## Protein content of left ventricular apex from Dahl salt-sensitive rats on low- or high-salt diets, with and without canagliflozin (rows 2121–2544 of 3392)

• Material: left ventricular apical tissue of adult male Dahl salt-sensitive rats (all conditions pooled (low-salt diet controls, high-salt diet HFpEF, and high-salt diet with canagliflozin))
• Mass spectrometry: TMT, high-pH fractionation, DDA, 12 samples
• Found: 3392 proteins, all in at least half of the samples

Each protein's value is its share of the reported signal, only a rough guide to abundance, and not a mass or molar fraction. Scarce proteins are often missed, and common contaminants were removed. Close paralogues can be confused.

Disco-interacting protein 2 homolog B (Dip2b): 76 ppm; Corrinoid adenosyltransferase (Mmab): 76 ppm; Enoyl-CoA hydratase domain-containing protein 3, mitochondrial (Echdc3): 76 ppm; Histone H1.4 (H1-4): 76 ppm; Exopolyphosphatase PRUNE1 (Prune1): 76 ppm; Oxygen-dependent coproporphyrinogen-III oxidase, mitochondrial (Cpox): 76 ppm; Acidic leucine-rich nuclear phosphoprotein 32 family member E (Anp32e): 76 ppm; Uncharacterized protein (Apol11a): 76 ppm; Glycerophosphocholine phosphodiesterase GPCPD1 (Gpcpd1): 76 ppm; Glucosamine-6-phosphate isomerase (Gnpda1): 76 ppm; Ubiquitin-conjugating enzyme E2 Z (Ube2z): 76 ppm; H2-K region expressed gene 2, rat orthologue (Pfdn6): 76 ppm; Mitochondrial ribosomal protein S34 (Mrps34): 76 ppm; AP2-associated protein kinase 1 (Aak1): 76 ppm; Intersectin 2 (Itsn2): 75 ppm; Rho GTPase-activating protein 21 (Arhgap21): 75 ppm; Methyl-CpG-binding protein 2 (Mecp2): 75 ppm; Large ribosomal subunit protein bL17m (Mrpl17): 75 ppm; Alpha-N-acetylgalactosaminidase (Naga): 75 ppm; Dynein light chain roadblock-type 1 (Dynlrb1): 75 ppm; Cytochrome C oxidase assembly factor 3 (Coa3): 75 ppm; Large ribosomal subunit protein mL46 (Mrpl46): 75 ppm; Guanine nucleotide-binding protein subunit alpha-13 (Gna13): 75 ppm; Similar to Ser/Thr-rich protein T10 in DGCR region (Predicted), isoform CRA_a (Tango2): 75 ppm; Epidermal growth factor receptor pathway substrate 15-like 1 (Eps15l1): 75 ppm.
Ubiquitin carboxyl-terminal hydrolase isozyme L3 (Uchl3): 75 ppm; UV excision repair protein RAD23 (Rad23a): 74 ppm; Component of oligomeric golgi complex 4 (Cog4): 74 ppm; Large ribosomal subunit protein eL27 (Rpl27): 74 ppm; Brefeldin A-inhibited guanine nucleotide-exchange protein 2 (Arfgef2): 74 ppm; TPD52-like 1 (Tpd52l1): 74 ppm; Putative hydroxypyruvate isomerase (Hyi): 74 ppm; Protein SGT1 homolog (Sugt1): 74 ppm; Fructosamine 3 kinase (Fn3k): 74 ppm; Long-chain-fatty-acid--CoA ligase 6 (Acsl6): 74 ppm; Ig-like domain-containing protein (M0RA79): 74 ppm; LPS-responsive beige-like anchor protein (Lrba): 73 ppm; Lysosome-associated membrane glycoprotein 2 (Lamp2): 73 ppm; Peptidyl-prolyl cis-trans isomerase FKBP1A (Fkbp1a): 73 ppm; AH receptor-interacting protein (Aip): 73 ppm; Parathymosin (Ptms): 73 ppm; Translocation protein SEC62 (Sec62): 73 ppm; Glycogen synthase kinase-3 alpha (Gsk3a): 73 ppm; Ankyrin repeat and sterile alpha motif domain-containing 1A (Anks1a): 73 ppm; Glycine cleavage system H protein, mitochondrial (Gcsh): 73 ppm; Integral membrane protein 2B (Itm2b): 73 ppm; RAN-binding protein 2 (Ranbp2): 73 ppm; Estradiol 17-beta-dehydrogenase 11 (Hsd17b11/Hsd17b13): 73 ppm; Queuosine salvage protein (RGD1311345): 73 ppm; Kinesin light chain (Klc2): 73 ppm.
RAP1, GTP-GDP dissociation stimulator 1 (Predicted), isoform CRA_b (Rap1gds1): 73 ppm; STE20/SPS1-related proline-alanine-rich protein kinase (Stk39): 73 ppm; Dolichyl-diphosphooligosaccharide--protein glycosyltransferase subunit DAD1 (Dad1): 73 ppm; Proline dehydrogenase (Prodh1): 72 ppm; RCG48334, isoform CRA_e (Rbm14): 72 ppm; Rab3 GTPase-activating protein non-catalytic subunit (Rab3gap2): 72 ppm; Peptidylprolyl isomerase (Fkbp2): 72 ppm; Homer protein homolog 3 (Homer3): 72 ppm; LOC689226 protein (Ube2r2): 72 ppm; Similar to RIKEN cDNA 2310022B05 (RGD1559896): 72 ppm; RWD domain-containing protein 1 (Rwdd1): 72 ppm; Tubulin folding cofactor D (Tbcd): 72 ppm; Peptidyl-tRNA hydrolase 2 (Ptrh2): 72 ppm; Inactive hydroxysteroid dehydrogenase-like protein 1 (Hsdl1): 72 ppm; Epidermal growth factor receptor pathway substrate 15 isoform B (Eps15): 72 ppm; E3 ubiquitin-protein ligase (Ubr2): 72 ppm; Alanine--tRNA ligase, mitochondrial (Aars2): 72 ppm; Mitochondrial import receptor subunit TOM40B (Tomm40l): 72 ppm; ATP-binding cassette sub-family B member 6 (Abcb6): 72 ppm; Triokinase/FMN cyclase (Tkfc): 71 ppm; Geranylgeranyl transferase type-2 subunit alpha (Rabggta): 71 ppm; p55 protein (Mpp1): 71 ppm; Tubulin tyrosine ligase-like 12 (Ttll12): 71 ppm; LYR motif-containing protein 9 (Lyrm9): 71 ppm; Spartin (Spart): 71 ppm.
Small ribosomal subunit protein eS26 (Rps26): 71 ppm; tRNA methyltransferase 10 homolog C (Trmt10c): 71 ppm; Secretory carrier-associated membrane protein 1 (Scamp1): 71 ppm; GTP-binding protein 6 (putative) (Gtpbp6): 70 ppm; RGD1562230 protein (RGD1562230): 70 ppm; Mitochondrial adenyl nucleotide antiporter SLC25A24 (Slc25a24): 70 ppm; Vacuolar protein sorting 13 homolog D (Vps13d): 70 ppm; Nucleolar and coiled-body phosphoprotein 1 (Nolc1): 70 ppm; CD99 (Cd99): 70 ppm; Splicing factor 1 (Sf1): 70 ppm; SH3 domain-binding glutamic acid-rich-like protein (Sh3bgrl): 70 ppm; SEC24 homolog B, COPII coat complex component (Sec24b): 70 ppm; Mitochondrial calcium uniporter regulator 1 (Mcur1): 70 ppm; Histone deacetylase 1 (Hdac1): 70 ppm; Target of myb1 homolog (Chicken) (Tom1): 70 ppm; Ribonucleotide reductase M2 B (TP53 inducible) (Predicted) (Rrm2b): 70 ppm; Glutaminase kidney isoform, mitochondrial (Gls): 70 ppm; Mitochondrial ribosomal protein L43 (Mrpl43): 70 ppm; OTU deubiquitinase 6B (Otud6b): 70 ppm; Carbamoyl-phosphate synthetase 2, aspartate transcarbamylase, and dihydroorotase (Cad): 70 ppm; Gamma-adducin (Add3): 70 ppm; Phosphoacetylglucosamine mutase (Pgm3): 70 ppm; Acyl-CoA thioesterase 11 (Acot11): 70 ppm; Magnesium-dependent phosphatase 1 (Mdp1): 69 ppm; N-terminal Xaa-Pro-Lys N-methyltransferase 1 (Ntmt1): 69 ppm.
Oxidation resistance protein 1 (Oxr1): 69 ppm; Nuclear pore complex protein Nup98-Nup96 (Nup98): 69 ppm; N-alpha-acetyltransferase 11 (Naa11): 69 ppm; Aminopeptidase-like 1 (Npepl1): 69 ppm; Nuclear ubiquitous casein and cyclin-dependent kinase substrate 1 (Nucks1): 69 ppm; CD48 antigen (Cd48): 69 ppm; BOS complex subunit NCLN (Ncln): 69 ppm; Mitochondrial ribosomal protein S18B (Mrps18b): 69 ppm; Uncharacterized protein (LOC502684): 69 ppm; Exocyst complex component 1 (Exoc1): 69 ppm; Junctional adhesion molecule A (F11r): 69 ppm; Regulatory-associated protein of MTOR, complex 1 (Rptor): 69 ppm; Mitochondrial ribosomal protein L4 (Mrpl4): 69 ppm; DDB1- and CUL4-associated factor 11 (Dcaf11): 69 ppm; IlvB (Bacterial acetolactate synthase)-like (Predicted), isoform CRA_c (Ilvbl): 69 ppm; Mitochondrial nicotinamide adenine dinucleotide transporter SLC25A51 (Slc25a51): 69 ppm; Programmed cell death protein 6 (Pdcd6): 68 ppm; Ras-related protein Rab-35 (Rab35): 68 ppm; Prolyl endopeptidase-like (Prepl): 68 ppm; Fructosamine-3-kinase-related protein (Fn3krp): 68 ppm; Probable ATP-dependent RNA helicase DDX46 (Ddx46): 68 ppm; Thioredoxin reductase 3 (Txnrd3): 68 ppm; cGMP-inhibited 3',5'-cyclic phosphodiesterase 3A (Pde3a): 68 ppm; Metalloendopeptidase OMA1, mitochondrial (Oma1): 68 ppm; Popeye domain-containing 2 (Popdc2): 68 ppm.
Solute carrier family 2, facilitated glucose transporter member 1 (Slc2a1): 68 ppm; Signal recognition particle subunit SRP68 (Srp68): 68 ppm; Small ribosomal subunit protein eS24 (Rps24): 67 ppm; MAP7 domain-containing 1 (Map7d1): 67 ppm; Drebrin-like protein (Dbnl): 67 ppm; CUGBP Elav-like family member 2 (Celf2): 67 ppm; Leucine-rich repeat-containing protein 57 (Lrrc57): 67 ppm; T-complex protein 11-like protein 2 (Tcp11l2): 67 ppm; Spliceosome-associated factor 3, U4/U6 recycling protein (Sart3): 67 ppm; Small nuclear ribonucleoprotein U1 subunit 70 (Snrnp70): 67 ppm; DnaJ (Hsp40) homolog, subfamily C, member 28 (Dnajc28): 67 ppm; Prefoldin subunit 2 (Pfdn2): 67 ppm; Integrin subunit alpha V (Itgav): 67 ppm; Calcium-binding and coiled-coil domain-containing protein 1 (Calcoco1): 67 ppm; Golgi SNAP receptor complex member 2 (Gosr2): 67 ppm; Glutathione S-transferase alpha-3 (Gsta3/Gsta5): 66 ppm; Small nuclear ribonucleoprotein polypeptide A (Snrpa1): 66 ppm; Exocyst complex component 4 (Exoc4): 66 ppm; Superkiller complex protein 8 (Skic8): 66 ppm; RAN GTPase-activating protein 1 (Rangap1): 66 ppm; Hebp1 protein (Hebp1): 66 ppm; Transcription intermediary factor 1-beta (Trim28): 66 ppm; Hippocalcin-like protein 1 (Hpcal1): 66 ppm; PYD and CARD domain-containing (Pycard): 66 ppm; Myosin XVIIIb (Myo18b): 66 ppm.
Anoctamin (Ano10): 66 ppm; Ras-related GTP-binding protein A (Rraga/RragB): 66 ppm; Cysteine and histidine-rich domain-containing protein 1 (Chordc1): 66 ppm; TatD DNase domain-containing 1 (Tatdn1): 66 ppm; DCN1-like protein (Dcun1d1): 66 ppm; Growth factor receptor-bound protein 14 (Grb14): 66 ppm; Mitogen-activated protein kinase kinase 6 (Map2k6): 66 ppm; Immunoglobulin-binding protein 1 (Igbp1): 65 ppm; Protein TANC1 (Tanc1): 65 ppm; Cytochrome b (Mt-cyb): 65 ppm; Canopy FGF-signaling regulator 3 (Cnpy3): 65 ppm; DnaJ heat shock protein family (Hsp40) member B2 (Dnajb2): 65 ppm; Protein C10-like (LOC100911713): 65 ppm; Translin (Tsn): 65 ppm; Cell division cycle and apoptosis regulator 1 (Ccar1): 65 ppm; Ubiquitin carboxyl-terminal hydrolase 4 (Usp4): 65 ppm; SRP receptor subunit alpha (Srpra): 65 ppm; Ig-like domain-containing protein (M0RDZ5): 65 ppm; Methyltransferase-like 27 (Mettl27): 65 ppm; Sorting nexin-1 (Snx1): 65 ppm; Uroporphyrinogen decarboxylase (Urod): 65 ppm; Nodal modulator 1 (Nomo1): 65 ppm; Pirin (Pir): 65 ppm; Eukaryotic translation initiation factor 3 subunit F (Eif3f): 65 ppm; Protein tyrosine phosphatase type IVA 2 (Ptp4a2): 65 ppm.
Leucine carboxyl methyltransferase 1 (Lcmt1): 65 ppm; Protein preY, mitochondrial (Pyurf): 64 ppm; U2 snRNP auxiliary factor large subunit (U2af2): 64 ppm; DnaJ heat shock protein family (Hsp40) member C13 (Dnajc13): 64 ppm; V-type proton ATPase subunit C 1 (Atp6v1c1): 64 ppm; Tetratricopeptide repeat domain 7B (Ttc7b): 64 ppm; Collagen type XVIII, alpha (I) chain (col18a1): 64 ppm; Alkyldihydroxyacetonephosphate synthase, peroxisomal (Agps): 64 ppm; Ethylmalonyl-CoA decarboxylase (Echdc1): 64 ppm; A-kinase anchor protein 12 (Akap12): 64 ppm; Paraspeckle component 1 (Pspc1): 64 ppm; Galactose-1-phosphate uridylyltransferase (Galt): 64 ppm; Sorbin and SH3 domain containing 3, isoform CRA_b (Sorbs3): 64 ppm; Cytochrome b5 type B (Cyb5b): 64 ppm; Myelin basic protein (Mbp): 64 ppm; HscB mitochondrial iron-sulfur cluster co-chaperone (Hscb): 64 ppm; Sodium-dependent phosphate transporter 2 (Slc20a2): 64 ppm; Sorting nexin (Snx6): 63 ppm; Catenin (Cadherin associated protein), delta 1 (Predicted), isoform CRA_a (Ctnnd1): 63 ppm; CD151 antigen (Cd151): 63 ppm; Complex III assembly factor LYRM7 (Lyrm7): 63 ppm; LOC64038 protein (Otulin): 63 ppm; Coiled-coil domain containing 9B (Ccdc9b): 63 ppm; Secreted phosphoprotein 24 (Spp2): 63 ppm; FMR1 autosomal homolog 2 (Fxr2): 63 ppm.
AarF domain containing kinase 1 (Predicted) (Adck1): 63 ppm; Tripartite motif-containing 16 (Trim16): 63 ppm; Phosducin-like protein 3 (Pdcl3): 63 ppm; Translation initiation factor eIF2B subunit alpha (Eif2b1): 63 ppm; Dolichyl-diphosphooligosaccharide--protein glycosyltransferase subunit MAGT1 (Magt1): 63 ppm; Fibromodulin (Fmod): 63 ppm; ADP-ribosylhydrolase like 2 (Predicted) (Adprhl2): 63 ppm; Proteasome (Prosome, macropain) 26S subunit, non-ATPase, 14 (Psmd14): 63 ppm; Small ribosomal subunit protein uS7m (Mrps7): 63 ppm; Huntingtin-interacting protein K (Hypk): 63 ppm; Translocon-associated protein subunit alpha (Ssr1): 63 ppm; Protein LZIC (Lzic): 63 ppm; Vesicle transport protein SEC20 (Bnip1): 63 ppm; WD repeat domain 13 (Wdr13): 62 ppm; Arginine-hydroxylase NDUFAF5, mitochondrial (Ndufaf5): 62 ppm; Glucose-6-phosphate 1-dehydrogenase (G6pdx): 62 ppm; Fibronectin type III domain containing 3a (Predicted), isoform CRA_a (Fndc3a): 62 ppm; VPS37C subunit of ESCRT-I (Vps37c): 62 ppm; AP-2 complex subunit sigma (Ap2s1): 62 ppm; Protein DEK (Dek): 62 ppm; Mitochondrial ribosomal protein S16 (Mrps16): 62 ppm; Transmembrane 9 superfamily member (Tm9sf3): 62 ppm; Phosphatidylserine decarboxylase proenzyme, mitochondrial (Pisd): 62 ppm; Sorting nexin 12 (Snx12): 62 ppm; 1-acylglycerol-3-phosphate O-acyltransferase 5 (Agpat5): 62 ppm.
Peptidylprolyl isomerase (Fkbp15): 61 ppm; Hydroxymethylglutaryl-CoA synthase, mitochondrial (Hmgcs2): 61 ppm; Sideroflexin-3 (Sfxn3): 61 ppm; Mitochondrial ribosomal protein L18 (Mrpl18): 61 ppm; Palmitoyl-protein thioesterase 1 (Ppt1): 61 ppm; Transmembrane protein 177 (Tmem177): 61 ppm; MOB kinase activator 2 (Mob2): 61 ppm; ASPSCR1 tether for SLC2A4, UBX domain-containing (Aspscr1): 61 ppm; Protein transport protein Sec61 subunit beta (Sec61b): 61 ppm; Mitochondrial import inner membrane translocase subunit Tim22 (Timm22): 61 ppm; Large ribosomal subunit protein uL3 (Rpl3): 61 ppm; Large ribosomal subunit protein eL22 (Rpl22): 61 ppm; Acidic leucine-rich nuclear phosphoprotein 32 family member B (Anp32b): 61 ppm; Neudesin (Nenf): 61 ppm; Microtubule-associated protein 1S (Map1s): 61 ppm; Ubiquitin-like modifier-activating enzyme 5 (Uba5): 60 ppm; ADP-ribose pyrophosphatase, mitochondrial (Nudt9): 60 ppm; Histidine triad nucleotide binding protein 2 (Predicted), isoform CRA_a (Hint2): 60 ppm; Leucyl-tRNA synthetase (Lars): 60 ppm; Serine/threonine-protein phosphatase 2A 56 kDa regulatory subunit (Ppp2r5d): 60 ppm; Coiled-coil domain-containing protein 43 (Ccdc43): 60 ppm; DnaJ homolog subfamily B member 6 (Dnajb6): 60 ppm; Nucleosome assembly protein 1-like 5 (Nap1l5): 60 ppm; Syntaxin-7 (Stx7): 60 ppm; Dihydroorotate dehydrogenase (quinone), mitochondrial (Dhodh): 60 ppm.
Mitochondrial ribosomal protein S23 (Mrps23): 60 ppm; Methyltransferase-like 17 (Mettl17): 60 ppm; Leucine-rich repeat flightless-interacting protein 2 (Lrrfip2): 60 ppm; Actin-related protein 2/3 complex subunit 5-like protein (Arpc5l): 59 ppm; Small nuclear ribonucleoprotein E (Snrpe): 59 ppm; Phosphoglycerate mutase (Bpgm): 59 ppm; Deaminated glutathione amidase (Nit1): 59 ppm; Calponin-1 (Cnn1): 59 ppm; Small nuclear ribonucleoprotein Sm D3 (Snrpd3): 59 ppm; Large ribosomal subunit protein uL24m (Mrpl24): 59 ppm; 3-alpha-hydroxysteroid dehydrogenase (Akr1c9): 59 ppm; NOP56 ribonucleoprotein (Nop56): 59 ppm; Uncharacterized protein C6orf136 homolog (RGD1302996): 59 ppm; F-box only protein 6 (Fbxo6): 59 ppm; Phosphofurin acidic cluster sorting protein 1 (Pacs1): 59 ppm; Phosphoribosylformylglycinamidine synthase (Pfas): 59 ppm; Transmembrane 9 superfamily member 2 (Tm9sf2): 59 ppm; Prostaglandin F2 receptor negative regulator (Ptgfrn): 59 ppm; Crystallin beta-gamma domain containing 3 (Crybg3): 59 ppm; BUB3 mitotic checkpoint protein (Bub3): 59 ppm; tRNA N6-adenosine threonylcarbamoyltransferase (Osgep): 59 ppm; Solute carrier family 2, facilitated glucose transporter member 4 (Slc2a4): 58 ppm; Phosphorylase b kinase regulatory subunit alpha, skeletal muscle isoform (Phka1): 58 ppm; Synaptogyrin-1 (Syngr1): 58 ppm; Serpinb9: 58 ppm.
Ubiquinone biosynthesis protein COQ4 homolog, mitochondrial (Coq4): 58 ppm; Arf-GAP with coiled-coil, ANK repeat and PH domain-containing protein 2 (Acap2): 58 ppm; Succinate dehydrogenase assembly factor 2, mitochondrial (Sdhaf2): 58 ppm; V-type proton ATPase subunit G (Atp6v1g1): 58 ppm; BICD cargo adaptor 2 (Bicd2): 58 ppm; Beta-hexosaminidase subunit alpha (Hexa): 58 ppm; Proteasome activator subunit 4 (Psme4): 58 ppm; Aminopeptidase N (Anpep): 58 ppm; Erythrocyte membrane protein band 4.2 (Epb42): 58 ppm; 2-oxoglutarate dehydrogenase-like, mitochondrial (Ogdhl): 58 ppm; Importin subunit alpha-5 (Kpna1/Kpna5): 58 ppm; Ufm1-specific protease 2 (Ufsp2): 58 ppm; THUMP domain-containing protein (Thumpd1): 58 ppm; Golgi associated, gamma adaptin ear containing, ARF binding protein 2, isoform CRA_a (Gga2): 58 ppm; Uncharacterized protein (F1LUD3): 57 ppm; Pentatricopeptide repeat domain 2 (Ptcd2): 57 ppm; HD domain containing 2 (Predicted), isoform CRA_b (Hddc2): 57 ppm; Copper chaperone for superoxide dismutase (Ccs): 57 ppm; 5-nucleotidase, cytosolic IA (Nt5c1a): 57 ppm; TAP binding protein (Tapbp): 57 ppm; G3BP stress granule assembly factor 2 (G3bp2): 57 ppm; Epsin-1 (Epn1): 57 ppm; BAG family molecular chaperone regulator 5 (Bag5): 57 ppm; Very-long-chain (3R)-3-hydroxyacyl-CoA dehydratase (Hacd3): 57 ppm; Neuronal membrane glycoprotein M6-a (Gpm6a): 57 ppm.
Protein phosphatase 6, regulatory subunit 3 (Ppp6r3): 57 ppm; Sodium channel protein type 7 subunit alpha (Scn7a): 57 ppm; Ubiquitin conjugation factor E4 A (Ube4a): 56 ppm; Guanine nucleotide-exchange factor SEC12 (Preb): 56 ppm; Succinate dehydrogenase [ubiquinone] cytochrome b small subunit, mitochondrial (Sdhd): 56 ppm; Proteasome (Prosome, macropain) 26S subunit, non-ATPase, 5 (Predicted), isoform CRA_a (Psmd5): 56 ppm; Gp_dh_N domain-containing protein (F1LU03): 56 ppm; DnaJ homolog subfamily B member 11 (Dnajb11): 56 ppm; Ragulator complex protein LAMTOR3 (Lamtor3): 56 ppm; Mitochondrial E3 ubiquitin protein ligase 1 (Mul1): 56 ppm; Fibulin-1 (Fbln1): 56 ppm; Thioredoxin domain containing 1 (Tmx1): 56 ppm; Kinesin light chain 4 (Klc4): 56 ppm; Bifunctional epoxide hydrolase 2 (Ephx2): 56 ppm; Cation-dependent mannose-6-phosphate receptor (M6pr): 56 ppm; Translocator protein (Tspo): 56 ppm; Apolipoprotein B-100 (Apob): 56 ppm; Histone-arginine methyltransferase CARM1 (Carm1): 55 ppm; RAB5B, member RAS oncogene family (Rab5b): 55 ppm; NADH dehydrogenase (Ubiquinone) 1 beta subcomplex, 2 (Predicted), isoform CRA_b (Ndufb2): 55 ppm; Cell adhesion molecule 3 (Cadm3): 55 ppm; Signal recognition particle subunit SRP54 (Srp54): 55 ppm; Complement component C6 (C6): 55 ppm; IQ motif-containing GTPase-activating protein 2 (Iqgap2): 55 ppm; Eukaryotic translation initiation factor 1A (Eif1a): 55 ppm.
5'-AMP-activated protein kinase subunit beta-1 (Prkab1): 55 ppm; Myotilin (Predicted) (Myot): 55 ppm; Platelet factor 4 (Pf4): 55 ppm; MYG1 exonuclease (Myg1): 55 ppm; Poly(A) binding protein, nuclear 1, isoform CRA_a (Pabpn1): 55 ppm; DnaJ heat shock protein family (Hsp40) member C7 (Dnajc7): 55 ppm; Protein arginine methyltransferase NDUFAF7, mitochondrial (Ndufaf7): 55 ppm; Histocompatibility 13 (Predicted), isoform CRA_a (Hm13): 55 ppm; S-adenosylmethionine synthase isoform type-2 (Mat2a): 55 ppm; Syntrophin, beta 2 (Sntb2): 55 ppm; Electron transfer flavoprotein regulatory factor 1 (Etfrf1): 55 ppm; G protein-coupled receptor 21 (Predicted), isoform CRA_a (Rabgap1): 54 ppm; Guanine nucleotide-binding protein-like 1 (Gnl1): 54 ppm; Leiomodin-1 (Lmod1): 54 ppm; Coatomer subunit zeta (Copz1): 54 ppm; Sister chromatid cohesion protein PDS5 homolog B (Pds5b/Pds5a): 54 ppm; Nuclear pore complex protein Nup155 (Nup155): 54 ppm; Guanylate kinase (Guk1): 54 ppm; Small ribosomal subunit protein mS25 (Mrps25): 54 ppm; ATP-binding cassette subfamily B member 10 (Abcb10): 54 ppm; Apolipoprotein N (Apon): 54 ppm; Dynactin 6 (Predicted), isoform CRA_b (Dctn6): 54 ppm; Optineurin (Optn): 54 ppm; Nucleoside-triphosphatase, cancer-related (Ntpcr): 54 ppm; CD34 antigen (Predicted) (Cd34): 54 ppm.
Porphobilinogen deaminase (Hmbs): 54 ppm; Proline rich basic protein 1 (Prob1): 54 ppm; Fatty acid synthase (Fasn): 53 ppm; LRRGT00013 (LOC317456): 53 ppm; Ectonucleoside triphosphate diphosphohydrolase 2 (Entpd2): 53 ppm; Paralemmin 2 (Palm2): 53 ppm; S-adenosylhomocysteine hydrolase-like protein 1 (Ahcyl1): 53 ppm; Endoplasmic reticulum metallopeptidase 1 (Ermp1): 53 ppm; Ankyrin repeat and SOCS box protein 2 (Asb2): 53 ppm; ARS2 domain-containing protein (M0R7E6): 53 ppm; Ubiquitin carboxyl-terminal hydrolase 2 (Usp2): 53 ppm; Pleiotropic regulator 1 (Plrg1): 53 ppm; Glycolipid transfer protein (GLTP): 53 ppm; Protein phosphatase 1 regulatory subunit (Ppp1r3d): 53 ppm; FAS-associated factor 2 (Faf2): 53 ppm; Microsomal glutathione S-transferase 1 (Mgst1): 53 ppm; DNA polymerase beta (Polb): 53 ppm; Ataxin 2-like (Atxn2l): 53 ppm; Density-regulated protein (Denr): 53 ppm; Eukaryotic translation initiation factor 6 (Eif6): 53 ppm; Ribonuclease 4 (Rnase4): 53 ppm; Plasminogen receptor (KT) (Plgrkt): 53 ppm; Thrombospondin-4 (Thbs4): 52 ppm; Casein kinase II subunit alpha (Csnk2a1): 52 ppm; Myelin protein P0 (Mpz): 52 ppm.
Ubiquitin-fold modifier 1 (Ufm1): 52 ppm; Sulfotransferase 1A1 (Sult1a1): 52 ppm; LOC299567 protein (LOC299567): 52 ppm; Tyrosine-protein kinase CSK (Csk): 52 ppm; Small ribosomal subunit protein eS17 (Rps17): 52 ppm; Transmembrane emp24 domain-containing protein 9 (Tmed9): 52 ppm; Vesicle-trafficking protein SEC22b (Sec22b): 52 ppm; Carnosine N-methyltransferase (Carnmt1): 52 ppm; Cat eye syndrome chromosome region, candidate 5 homolog (Human) (Predicted) (Hdhd5): 52 ppm; E3 ubiquitin-protein ligase (Ubr3): 52 ppm; Sarcoglycan, gamma (Sgcg): 52 ppm; Diphosphoinositol polyphosphate phosphohydrolase 1 (Nudt3): 52 ppm; Sodium/nucleoside cotransporter 2 (Slc28a2): 52 ppm; RCG44002, isoform CRA_a (Tmem14c): 52 ppm; Importin subunit alpha (Kpna6): 52 ppm; Aspartate--tRNA ligase, mitochondrial (Dars2): 52 ppm; Mannosyl-oligosaccharide glucosidase (Mogs): 51 ppm; Similar to sid2057p (RGD1311703): 51 ppm; Four and a half LIM domains 3 (Fhl3): 51 ppm; Erp44: 51 ppm; Casein kinase 2 alpha 2 (Csnk2a2): 51 ppm; Bis(5'-nucleosyl)-tetraphosphatase [asymmetrical] (Nudt2): 51 ppm; Hsp70-binding protein 1 (Hspbp1): 51 ppm; HD domain containing 3 (Predicted), isoform CRA_b (Hddc3): 51 ppm; Large ribosomal subunit protein eL18 (Rpl18): 51 ppm.
DCC-interacting protein 13-beta (Appl2): 51 ppm; Histone H2A.Z (H2az1): 51 ppm; EF-hand domain family, member D1 (Efhd1): 51 ppm; Ubiquitin carboxyl-terminal hydrolase (Usp13): 51 ppm; MON2 homolog, regulator of endosome-to-Golgi-trafficking (Mon2): 51 ppm; Trafficking protein particle complex 6B (Trappc6b): 50 ppm; Complement component receptor 1-like protein (Cr1l): 50 ppm; Family with sequence similarity 49, member A (Fam49a): 50 ppm; Cysteine and glycine-rich protein 2 (Csrp2): 50 ppm; DnaJ homolog subfamily C member 8 (Dnajc8): 50 ppm; Regulation of nuclear pre-mRNA domain-containing 1B (Rprd1b): 50 ppm; RCG26543, isoform CRA_b (Srp14): 50 ppm; Syntaxin-binding protein 1 (Stxbp1): 50 ppm; Paralemmin-1 (Palm): 50 ppm; Leucine-rich repeat-containing protein 4B (Lrrc4b): 50 ppm; Tetratricopeptide repeat protein 39B (Ttc39b): 50 ppm; Enhancer of mRNA-decapping protein 4 (Edc4): 50 ppm; Signal transducer and activator of transcription (Stat2): 50 ppm; Syntaxin-8 (Stx8): 49 ppm; Ribosome-recycling factor, mitochondrial (Mrrf): 49 ppm; Mitochondrial outer membrane protein SLC25A46 (Slc25a46): 49 ppm; Transcription elongation factor, mitochondrial (Tefm): 49 ppm; Pyridoxal kinase (Pdxk): 49 ppm; Transmembrane protein 186 (Tmem186): 49 ppm.